# A0A287MSE0, Uncharacterized protein, Hordeum vulgare

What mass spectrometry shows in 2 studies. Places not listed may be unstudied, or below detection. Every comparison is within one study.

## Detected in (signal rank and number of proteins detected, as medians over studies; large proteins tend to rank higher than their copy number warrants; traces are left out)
- root  #120 of 1900 (1 study)
- shoot  #160 of 1800 (1 study)
- root tip  #1300 of 3900 (1 study)